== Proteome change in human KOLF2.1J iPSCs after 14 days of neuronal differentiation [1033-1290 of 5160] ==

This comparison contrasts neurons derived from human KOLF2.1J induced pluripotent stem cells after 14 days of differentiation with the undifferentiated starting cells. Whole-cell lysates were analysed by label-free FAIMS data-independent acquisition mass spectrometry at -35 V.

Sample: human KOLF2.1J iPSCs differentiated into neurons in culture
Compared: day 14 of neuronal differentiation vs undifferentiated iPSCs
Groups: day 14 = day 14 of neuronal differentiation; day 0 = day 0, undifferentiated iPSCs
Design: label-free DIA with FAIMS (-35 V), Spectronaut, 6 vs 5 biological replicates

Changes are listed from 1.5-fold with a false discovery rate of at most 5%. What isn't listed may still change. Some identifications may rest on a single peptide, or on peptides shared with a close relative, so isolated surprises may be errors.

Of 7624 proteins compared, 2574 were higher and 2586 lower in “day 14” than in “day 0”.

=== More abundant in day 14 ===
gene name,name,factor,same direction in
HIP1R,Huntingtin-interacting protein 1-related protein,11×,6/6
BASP1,Brain acid soluble protein 1,11×,6/6
EPB41L1,Band 4.1-like protein 1,11×,6/6
GSTM3,Glutathione S-transferase Mu 3,11×,6/6
CCDC167,Coiled-coil domain-containing protein 167,11×,6/6
DOCK11,Dedicator of cytokinesis protein 11,11×,6/6
TTYH2,Protein tweety homolog 2,11×,6/6
TECPR1,Tectonin beta-propeller repeat-containing protein 1,11×,6/6
BTBD17,BTB/POZ domain-containing protein 17,11×,6/6
KIRREL2,Kin of IRRE-like protein 2,11×,6/6
TUBA1A,Tubulin alpha-1A chain,11×,6/6
EFNB2,Ephrin-B2,11×,6/6
AIF1L,Allograft inflammatory factor 1-like,11×,6/6
CRACD,Capping protein-inhibiting regulator of actin dynamics,11×,6/6
ABHD6,Monoacylglycerol lipase ABHD6,10×,6/6
SYN1,Synapsin-1,10×,6/6
NCAN,Neurocan core protein,10×,6/6
NUDT14,Uridine diphosphate glucose pyrophosphatase NUDT14,10×,6/6
LRRC4B,Leucine-rich repeat-containing protein 4B,10×,6/6
ARHGAP33,Rho GTPase-activating protein 33,10×,6/6
GNAO1,Guanine nucleotide-binding protein G(o) subunit alpha,10×,6/6
SIRPA/SIRPB1,Tyrosine-protein phosphatase non-receptor type substrate 1,10×,6/6
MAPK12,Mitogen-activated protein kinase 12,10×,6/6
HAGH,"Hydroxyacylglutathione hydrolase, mitochondrial",10×,6/6
MPPED2,Metallophosphoesterase MPPED2,10×,6/6
RBMS3,"RNA-binding motif, single-stranded-interacting protein 3",10×,6/6
AMN1,Protein AMN1 homolog,9.9×,6/6
SEMA6D,Semaphorin-6D,9.9×,6/6
ASAP1,"Arf-GAP with SH3 domain, ANK repeat and PH domain-containing protein 1",9.8×,6/6
NIPSNAP3A,Protein NipSnap homolog 3A,9.8×,6/6
MPP2,MAGUK p55 subfamily member 2,9.8×,6/6
SH3PXD2A,SH3 and PX domain-containing protein 2A,9.8×,6/6
HP1BP3,Heterochromatin protein 1-binding protein 3,9.7×,6/6
AKR1C2,Aldo-keto reductase family 1 member C2,9.7×,6/6
PPP1R9B,Neurabin-2,9.7×,6/6
ARHGEF17,Rho guanine nucleotide exchange factor 17,9.7×,6/6
ZC2HC1A,Zinc finger C2HC domain-containing protein 1A,9.6×,6/6
GDAP1,Ganglioside-induced differentiation-associated protein 1,9.6×,6/6
ARL8A,ADP-ribosylation factor-like protein 8A,9.5×,6/6
RAB22A,Ras-related protein Rab-22A,9.5×,6/6
POLE2,DNA polymerase epsilon subunit 2,9.5×,6/6
CLCN6,H(+)/Cl(-) exchange transporter 6,9.5×,6/6
PIK3R1,Phosphatidylinositol 3-kinase regulatory subunit alpha,9.4×,6/6
DIP2C,Disco-interacting protein 2 homolog C,9.4×,6/6
TMEM65,Transmembrane protein 65,9.4×,6/6
NPR2,Atrial natriuretic peptide receptor 2,9.3×,6/6
MACROD1,ADP-ribose glycohydrolase MACROD1,9.3×,6/6
RGS10,Regulator of G-protein signaling 10,9.2×,6/6
FN3K,Fructosamine-3-kinase,9.2×,6/6
MAPK8IP2,C-Jun-amino-terminal kinase-interacting protein 2,9.2×,5/5
KLHDC8B,Kelch domain-containing protein 8B,9.2×,6/6
NNT,"NAD(P) transhydrogenase, mitochondrial",9.2×,6/6
AMPH,Amphiphysin,9.2×,6/6
WASF1,Actin-binding protein WASF1,9.1×,6/6
NSG1,Neuronal vesicle trafficking-associated protein 1,9.1×,6/6
CYB5R1,NADH-cytochrome b5 reductase 1,9.1×,6/6
TENM4,Teneurin-4,9.1×,6/6
OLFM1,Noelin,9.1×,6/6
LNPK,Endoplasmic reticulum junction formation protein lunapark,9×,6/6
ZKSCAN1,Zinc finger protein with KRAB and SCAN domains 1,9×,6/6
XPR1,Solute carrier family 53 member 1,9×,6/6
SEC11C,Signal peptidase complex catalytic subunit SEC11C,9×,6/6
FITM2,Acyl-coenzyme A diphosphatase FITM2,8.9×,6/6
NUDT3,Diphosphoinositol polyphosphate phosphohydrolase 1,8.9×,6/6
ANKRD13A,Ankyrin repeat domain-containing protein 13A,8.9×,6/6
WDR37,WD repeat-containing protein 37,8.9×,6/6
CPEB4,Cytoplasmic polyadenylation element-binding protein 4,8.8×,6/6
BPGM,Bisphosphoglycerate mutase,8.7×,6/6
GLIPR2,Golgi-associated plant pathogenesis-related protein 1,8.7×,6/6
SULF2,Extracellular sulfatase Sulf-2,8.7×,6/6
PTPRD,Receptor-type tyrosine-protein phosphatase delta,8.7×,6/6
GRM7,Metabotropic glutamate receptor 7,8.7×,6/6
PTP4A1,Protein tyrosine phosphatase type IVA 1,8.7×,6/6
HINT1,Adenosine 5'-monophosphoramidase HINT1,8.6×,6/6
RTN4RL2,Reticulon-4 receptor-like 2,8.6×,6/6
ATP6V0A1,V-type proton ATPase 116 kDa subunit a 1,8.6×,6/6
CEND1,Cell cycle exit and neuronal differentiation protein 1,8.6×,6/6
SERAC1,Protein SERAC1,8.6×,6/6
HRC,Sarcoplasmic reticulum histidine-rich calcium-binding protein,8.6×,6/6
ATP2B1,Plasma membrane calcium-transporting ATPase 1,8.6×,6/6
DDAH1,"N(G),N(G)-dimethylarginine dimethylaminohydrolase 1",8.6×,6/6
KIAA1549,UPF0606 protein KIAA1549,8.5×,6/6
VAMP2,Vesicle-associated membrane protein 2,8.5×,6/6
RAB2B,Ras-related protein Rab-2B,8.5×,6/6
SORBS2,Sorbin and SH3 domain-containing protein 2,8.5×,6/6
MT-ATP8,ATP synthase F(0) complex subunit 8,8.5×,6/6
NKIRAS1,NF-kappa-B inhibitor-interacting Ras-like protein 1,8.5×,6/6
GRIP1,Glutamate receptor-interacting protein 1,8.5×,6/6
SEMA4G,Semaphorin-4G,8.4×,6/6
EPHA4,Ephrin type-A receptor 4,8.4×,6/6
RBKS,Ribokinase,8.3×,6/6
TRIO,Triple functional domain protein,8.3×,6/6
GSTM2,Glutathione S-transferase Mu 2,8.3×,6/6
SDF4,45 kDa calcium-binding protein,8.3×,6/6
KIF5C,Kinesin heavy chain isoform 5C,8.3×,6/6
TRIM66,Tripartite motif-containing protein 66,8.2×,6/6
ATP1B1,Sodium/potassium-transporting ATPase subunit beta-1,8.2×,6/6
NSG2,Neuronal vesicle trafficking-associated protein 2,8.2×,6/6
SERINC1,Serine incorporator 1,8.2×,6/6
DMXL2,DmX-like protein 2,8.2×,6/6
AGAP1,"Arf-GAP with GTPase, ANK repeat and PH domain-containing protein 1",8.2×,6/6
GRIA4,Glutamate receptor 4,8.2×,6/6
ISCA2,"Iron-sulfur cluster assembly 2 homolog, mitochondrial",8.2×,4/4
LLGL2,LLGL scribble cell polarity complex component 2,8.2×,6/6
BACH2,Transcription regulator protein BACH2,8.2×,6/6
GUK1,Guanylate kinase,8.1×,6/6
RNF150,RING finger protein 150,8.1×,6/6
CPT1C,Palmitoyl thioesterase CPT1C,8.1×,6/6
ATCAY,Caytaxin,8×,6/6
TRIM36,E3 ubiquitin-protein ligase TRIM36,8×,6/6
ADCY9,Adenylate cyclase type 9,8×,6/6
MAPK8IP3,C-Jun-amino-terminal kinase-interacting protein 3,8×,6/6
CBX8,Chromobox protein homolog 8,8×,6/6
CDK5,Cyclin-dependent kinase 5,8×,6/6
LETMD1,LETM1 domain-containing protein 1,8×,6/6
IAH1,Isoamyl acetate-hydrolyzing esterase 1 homolog,8×,6/6
LGI2,Leucine-rich repeat LGI family member 2,7.9×,6/6
NAXD,ATP-dependent (S)-NAD(P)H-hydrate dehydratase,7.9×,6/6
ABAT,"4-aminobutyrate aminotransferase, mitochondrial",7.9×,6/6
ANTXR2,Anthrax toxin receptor 2,7.9×,6/6
NECAP1,Adaptin ear-binding coat-associated protein 1,7.8×,6/6
CRELD1,Protein disulfide isomerase CRELD1,7.8×,6/6
AK1,Adenylate kinase isoenzyme 1,7.8×,6/6
CYFIP2,Cytoplasmic FMR1-interacting protein 2,7.7×,6/6
TMEM132A,Transmembrane protein 132A,7.7×,6/6
AGPAT4,1-acyl-sn-glycerol-3-phosphate acyltransferase delta,7.7×,6/6
LYSMD1,LysM and putative peptidoglycan-binding domain-containing protein 1,7.7×,6/6
MVP,Major vault protein,7.7×,6/6
RHPN2,Rhophilin-2,7.6×,3/3

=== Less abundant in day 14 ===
gene,description,factor,same direction in
POGLUT3,Protein O-glucosyltransferase 3,6.4×,6/6
DHX37,Probable ATP-dependent RNA helicase DHX37,6.4×,6/6
ZWILCH,Protein zwilch homolog,6.4×,6/6
SYAP1,Synapse-associated protein 1,6.3×,4/4
LPP,Lipoma-preferred partner,6.3×,6/6
UBXN8,UBX domain-containing protein 8,6.3×,3/3
NGDN,Neuroguidin,6.3×,6/6
DDX47,Probable ATP-dependent RNA helicase DDX47,6.3×,6/6
CGN,Cingulin,6.3×,6/6
MRPL55,Large ribosomal subunit protein mL55,6.3×,4/4
PALS2,Protein PALS2,6.3×,6/6
CDC123,Translation initiation factor eIF2 assembly protein,6.3×,6/6
TTF1,Transcription termination factor 1,6.2×,6/6
CBX2,Chromobox protein homolog 2,6.2×,6/6
LMNA,Prelamin-A/C,6.2×,6/6
PUS7,Pseudouridylate synthase 7 homolog,6.2×,6/6
FLT1,Vascular endothelial growth factor receptor 1,6.2×,6/6
ATAD5,ATPase family AAA domain-containing protein 5,6.2×,2/2
PRC1,Protein regulator of cytokinesis 1,6.2×,6/6
AP1G2,AP-1 complex subunit gamma-like 2,6.2×,5/5
POLD2,DNA polymerase delta subunit 2,6.2×,5/5
IPO8,Importin-8,6.2×,6/6
ARL14EP,ARL14 effector protein,6.1×,2/2
TOPBP1,DNA topoisomerase 2-binding protein 1,6.1×,6/6
KIN,DNA/RNA-binding protein KIN17,6.1×,5/5
PRKCZ,Protein kinase C zeta type,6.1×,4/4
NACC1,Nucleus accumbens-associated protein 1,6.1×,6/6
LRIG1,Leucine-rich repeats and immunoglobulin-like domains protein 1,6.1×,6/6
UTP3,Something about silencing protein 10,6×,6/6
NME4,"Nucleoside diphosphate kinase, mitochondrial",6×,6/6
SEMA6A,Semaphorin-6A,6×,6/6
SAP30BP,SAP30-binding protein,6×,6/6
YBX2,Y-box-binding protein 2,6×,5/5
PHLPP1,PH domain leucine-rich repeat-containing protein phosphatase 1,6×,6/6
PCNA,Proliferating cell nuclear antigen,6×,6/6
MKLN1,Muskelin,6×,6/6
CENPU,Centromere protein U,6×,5/5
RSAD1,"Radical S-adenosyl methionine domain-containing protein 1, mitochondrial",5.9×,5/5
GNPNAT1,Glucosamine 6-phosphate N-acetyltransferase,5.9×,6/6
MMADHC,Cobalamin trafficking protein CblD,5.9×,4/4
HEPH,Hephaestin,5.9×,3/3
DCAF8,DDB1- and CUL4-associated factor 8,5.9×,2/2
SBNO1,Protein strawberry notch homolog 1,5.9×,6/6
SLC12A4,Solute carrier family 12 member 4,5.9×,5/5
RPAP2,Putative RNA polymerase II subunit B1 CTD phosphatase RPAP2,5.9×,2/2
DNAAF5,Dynein axonemal assembly factor 5,5.9×,6/6
MGAT1,"Alpha-1,3-mannosyl-glycoprotein 2-beta-N-acetylglucosaminyltransferase",5.8×,6/6
CASKIN2,Caskin-2,5.8×,5/5
UTP14A,U3 small nucleolar RNA-associated protein 14 homolog A,5.8×,6/6
NHSL3,NHS-like protein 3,5.8×,6/6
MDN1,Midasin,5.8×,6/6
PMS2P11,Putative postmeiotic segregation increased 2-like protein 11,5.7×,5/5
PUS7L,Pseudouridylate synthase PUS7L,5.7×,6/6
DHX33,ATP-dependent RNA helicase DHX33,5.7×,6/6
PARN,Poly(A)-specific ribonuclease PARN,5.7×,6/6
PUM3,Pumilio homolog 3,5.7×,6/6
ZBTB33,Transcriptional regulator Kaiso,5.7×,4/4
NEDD1,Protein NEDD1,5.7×,4/4
SDC1,Syndecan-1,5.6×,6/6
NOA1,Nitric oxide-associated protein 1,5.6×,6/6
THEMIS2,Protein THEMIS2,5.6×,4/4
KNTC1,Kinetochore-associated protein 1,5.6×,5/5
RPA2,Replication protein A 32 kDa subunit,5.6×,6/6
OSBPL10,Oxysterol-binding protein-related protein 10,5.6×,6/6
DDX10,Probable ATP-dependent RNA helicase DDX10,5.6×,6/6
SMARCD2,SWI/SNF-related matrix-associated actin-dependent regulator of chromatin subfamily D member 2,5.6×,6/6
WDR74,WD repeat-containing protein 74,5.6×,6/6
TANC1,Protein TANC1,5.6×,5/5
ATG4C,Cysteine protease ATG4C,5.6×,2/2
BEND3,BEN domain-containing protein 3,5.6×,6/6
TPRN,Taperin,5.6×,5/5
CWC27,Spliceosome-associated protein CWC27 homolog,5.5×,6/6
ARHGEF4,Rho guanine nucleotide exchange factor 4,5.5×,5/5
SLC7A3,Cationic amino acid transporter 3,5.5×,6/6
THAP4,Peroxynitrite isomerase THAP4,5.5×,5/5
UTP18,U3 small nucleolar RNA-associated protein 18 homolog,5.5×,6/6
LRRC42,Leucine-rich repeat-containing protein 42,5.5×,6/6
PES1,Pescadillo homolog,5.5×,6/6
TCEAL4,Transcription elongation factor A protein-like 4,5.5×,3/3
PALD1,Paladin,5.5×,6/6
ACO1,Cytoplasmic aconitate hydratase,5.5×,6/6
VCAN,Versican core protein,5.5×,6/6
TGS1,Trimethylguanosine synthase,5.5×,6/6
GPKOW,G-patch domain and KOW motifs-containing protein,5.4×,6/6
FAR1,Fatty acyl-CoA reductase 1,5.4×,6/6
HMGN5,High mobility group nucleosome-binding domain-containing protein 5,5.4×,4/4
RNASEH2A,Ribonuclease H2 subunit A,5.4×,6/6
NPM3,Nucleoplasmin-3,5.4×,6/6
SMN1,Survival motor neuron protein,5.4×,6/6
PPP1R14B,Protein phosphatase 1 regulatory subunit 14B,5.4×,2/2
CCDC12,Coiled-coil domain-containing protein 12,5.4×,4/4
ARNT,Aryl hydrocarbon receptor nuclear translocator,5.4×,3/3
IDE,Insulin-degrading enzyme,5.3×,6/6
NOL7,U3 small nucleolar RNA-associated protein NOL7,5.3×,6/6
GTF2E2,Transcription initiation factor IIE subunit beta,5.3×,6/6
ZNF281,Zinc finger protein 281,5.3×,6/6
POLR3C,DNA-directed RNA polymerase III subunit RPC3,5.3×,6/6
CPSF7,Cleavage and polyadenylation specificity factor subunit 7,5.3×,6/6
ZNF268,Zinc finger protein 268,5.3×,6/6
MVB12A,Multivesicular body subunit 12A,5.3×,5/5
FANCI,Fanconi anemia group I protein,5.3×,5/5
PPFIBP1,Liprin-beta-1,5.3×,6/6
SUFU,Suppressor of fused homolog,5.3×,6/6
MORF4L1,Mortality factor 4-like protein 1,5.3×,6/6
NOP14,Nucleolar protein 14,5.2×,6/6
C8orf88,Uncharacterized protein C8orf88,5.2×,3/3
DCAF13,DDB1- and CUL4-associated factor 13,5.2×,6/6
DNAJC9,DnaJ homolog subfamily C member 9,5.2×,6/6
FTH1,Ferritin heavy chain,5.2×,6/6
FAM217B,Protein FAM217B,5.2×,6/6
NSD1,"Histone-lysine N-methyltransferase, H3 lysine-36 specific",5.2×,6/6
MYO1E,Unconventional myosin-Ie,5.2×,5/5
FGFBP3,Fibroblast growth factor-binding protein 3,5.2×,6/6
RPS12,Small ribosomal subunit protein eS12,5.2×,6/6
RAB13,Ras-related protein Rab-13,5.1×,6/6
DUT,"Deoxyuridine 5'-triphosphate nucleotidohydrolase, mitochondrial",5.1×,6/6
HLA-A,"HLA class I histocompatibility antigen, A alpha chain",5.1×,6/6
GCLM,Glutamate--cysteine ligase regulatory subunit,5.1×,6/6
KDM2A,Lysine-specific demethylase 2A,5.1×,6/6
UBAP2,Ubiquitin-associated protein 2,5.1×,6/6
RRM2,Ribonucleoside-diphosphate reductase subunit M2,5.1×,6/6
ZNF724,Zinc finger protein 724,5.1×,2/2
IPO11,Importin-11,5.1×,6/6
GGCX,Vitamin K-dependent gamma-carboxylase,5.1×,6/6
CIT,Citron Rho-interacting kinase,5.1×,4/4
DDX54,ATP-dependent RNA helicase DDX54,5.1×,6/6
TXLNG,Gamma-taxilin,5×,6/6
CDYL2,Chromodomain Y-like protein 2,5×,4/4
RRM1,Ribonucleoside-diphosphate reductase large subunit,5×,6/6